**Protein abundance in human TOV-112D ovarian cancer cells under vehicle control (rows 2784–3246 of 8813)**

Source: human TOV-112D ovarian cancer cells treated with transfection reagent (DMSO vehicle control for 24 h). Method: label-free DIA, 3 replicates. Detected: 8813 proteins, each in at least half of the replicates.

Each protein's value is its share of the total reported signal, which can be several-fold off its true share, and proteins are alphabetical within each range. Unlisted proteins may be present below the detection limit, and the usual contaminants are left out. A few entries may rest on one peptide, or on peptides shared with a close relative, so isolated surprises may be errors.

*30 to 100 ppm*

- ABCF3
- ABHD14B
- ABL2
- ABT1
- ACSL4
- ADAM10
- ADAM9
- ADAMTS1
- ADD1
- ADPRS
- ADRM1
- AGFG1
- ALDH4A1
- ALG11
- ANLN
- ANXA4
- AP1S1
- ARAF
- ARFGAP1
- ARFIP1
- ARGLU1
- ARHGAP4
- ARID2
- ARL6IP4
- ARPIN
- ASCC2
- ASCC3
- ASPH
- ATAD1
- ATG12
- ATG5
- AUP1
- AURKA
- BACC1
- BAG3
- BAIAP2
- BCKDHA
- BCS1L
- BOD1L1
- BRD7
- BUD23
- C11orf54
- C12orf57
- C8orf33
- CAND2
- CARS2
- CASP3
- CC2D1A
- CCDC134
- CCDC59
- CCDC6
- CCDC88A
- CCNB1
- CD151
- CD99L2
- CDC23
- CDC34
- CDK12
- CDK2AP1
- CDK9
- CELF1
- CFAP20
- CFDP1
- CHAF1B
- CHD1L
- CHD3
- CHEK2
- CHML
- CIAO1
- CLDN11
- CNOT2
- CNOT7
- CNPY4
- COMMD9
- COX15
- COX17
- CREBBP
- CRELD2
- CSTF1
- CTNNBIP1
- CUL5
- CUSTOS
- DCTN4
- DCXR
- DDX51
- DDX54
- DDX55
- DERA
- DHX38
- DHX57
- DHX8
- DLG1
- DLGAP5
- DLX5
- DMAC1
- DNA2
- DNAJC13
- DOCK7
- DOK1
- DRAP1
- DVL2
- ECSIT
- EDC3
- EDEM3
- EGR1
- EHBP1
- EHD1
- EIF2D
- EIF4EBP2
- ELMO2
- ELOF1
- ELP2
- EMC2
- EMC3
- ENDOD1
- EPHB4
- ERCC3
- ERGIC2
- ERLEC1
- ETFDH
- ETHE1
- EXD2
- EXOC3
- EXOSC4
- EXOSC5
- FAM171A1
- FAM234B
- FAM91A1
- FASTKD5
- FBXO22
- FCF1
- FDX1
- FN3KRP
- FNDC3A
- FNTA
- FNTB
- FOXK2
- FREM2
- FTH1
- FUCA1
- FUNDC2
- G6PC3
- GABPA
- GALC
- GALK2
- GALNT14
- GID8
- GINS4
- GIT1
- GLG1
- GMNN
- GMPPB
- GNAQ
- GNE
- GNG10
- GNL2
- GOLGA5
- GOSR1
- GPSM1
- GSTT2B
- GTF3C2
- GYS1
- HACD2
- HARS2
- HAUS4
- HAUS8
- HDAC1
- HDAC6
- HDGFL3
- HERC2
- HEXA
- HINT1
- HK2
- HLA-E
- HLTF
- HMBS
- HOOK3
- HOXC12
- HSD17B7
- HTRA2
- HTT
- IDH3G
- IFT27
- ILK
- INPPL1
- INTS11
- INTS3
- IRAK4
- IRF2BP2
- ISOC2
- KAT7
- KCTD2
- KEAP1
- KIF22
- KIF2C
- KIFC1
- KLC2
- KRI1
- LANCL2
- LARP7
- LDLR
- LDLRAP1
- LENG9
- LPCAT3
- LRRFIP1
- LRSAM1
- LUM
- MACF1
- MAP3K20
- MAP7D3
- MAPKAPK3
- MARK2
- MAX
- MBOAT7
- MCM3AP
- MED15
- MELTF
- MFAP1
- MGAT2
- MGMT
- MLLT11
- MLST8
- MMGT1
- MON2
- MORC3
- MPG
- MRFAP1
- MRI1
- MRPL32
- MRPL48
- MRPS12
- MSI2
- MT-ND5
- MTA3
- MTFP1
- MTFR1L
- MTG1
- MTM1
- MTMR2
- MYO1B
- MZT2B
- NAA35
- NAB2
- NBN
- NBR1
- NCDN
- NCK1
- NDC1
- NDUFAF3
- NDUFB5
- NDUFB6
- NECAP1
- NELFA
- NELFB
- NELFE
- NHLRC2
- NMD3
- NME7
- NMRAL1
- NOA1
- NOP16
- NOP53
- NOSIP
- NT5C
- NUDT16L1
- NUDT3
- NUFIP2
- OCLN
- ORC2
- OTUD3
- OXCT1
- OXR1
- PAAF1
- PAFAH2
- PALLD
- PALM
- PALS2
- PANK4
- PATJ
- PAXBP1
- PCCB
- PCGF2
- PCYT2
- PDCD2
- PDHX
- PEMT
- PHF2
- PHF23
- PIGK
- PIGS
- PITHD1
- PITPNA
- PLEKHA5
- PLEKHH3
- PLGRKT
- PLS1
- POGZ
- POLA2
- POLD1
- POLD2
- POLR2I
- POLR2J
- POLR2M
- POM121C
- POTEI
- PPCS
- PPM1B
- PPM1F
- PPP1R18
- PPP1R2
- PPP2R5C
- PRC1
- PRKAB1
- PRKCZ
- PRPSAP1
- PRR11
- PRRC1
- PRRC2A
- PUM1
- QDPR
- QRSL1
- RAB29
- RAB3B
- RABGGTA
- RAD51C
- RAMAC
- RANBP6
- RAP1GDS1
- RB1
- RBM19
- RBM42
- RBM7
- RBMS1
- RDH13
- RFT1
- RHBDD2
- RIC8A
- RIDA
- RIN1
- RMND1
- RNASEH2C
- RNF25
- RNGTT
- RPGRIP1L
- RPL37A
- RPRD2
- RPS15
- RRAGC
- RRP36
- RSF1
- RSL24D1
- RUFY1
- RWDD1
- SAFB2
- SALL4
- SAP18
- SCAF11
- SCAMP4
- SCFD2
- SCLY
- SDHAF2
- SEC16A
- SEC23B
- SEL1L
- SENP3
- SETD3
- SH3BGRL2
- SH3GLB1
- SHMT1
- SHPK
- SLC12A2
- SLC25A19
- SLC38A5
- SLC39A3
- SLC5A3
- SLC7A1
- SLK
- SLTM
- SMAD2
- SMARCD3
- SMPD4
- SNAPIN
- SNX1
- SNX8
- SORBS3
- SPNS1
- STAM2
- STEEP1
- STIM1
- STK24
- STRN3
- STX18
- STX6
- SUDS3
- SUGP1
- SV2A
- SYAP1
- SYNPO2
- TARS2
- TBC1D4
- TBL1XR1
- TCF25
- TEX264
- TFB2M
- TFCP2
- TFIP11
- THG1L
- THOC5
- TIMM21
- TIMM22
- TIMMDC1
- TLK1
- TMCO1
- TMED3
- TMEM126A
- TMEM160
- TMEM230
- TNPO3
- TOM1
- TOR1AIP2
- TPM2
- TRAPPC4
- TRIM26
- TRIM27
- TRIP11
- TRMT10A
- TRMT5
- TRMT61A
- TSPAN6
- TWNK
- TXNDC9
- UBA5
- UBE2C
- UBE2D1
- UBE2G1
- UBP1
- UBR5
- UPF3B
- USP22
- USP32
- USP47
- UTP11
- VAC14
- VPS13C
- VPS36
- VPS51
- VPS53
- WASH6P
- WDR26
- WDR4
- WDR76
- WRAP53
- XPNPEP3
- YAP1
- YJU2
- YTHDC2
- YTHDF3
- ZC3H4
- ZC3HAV1L
- ZC3HC1
- ZMYM2
- ZNF503
- ZNF516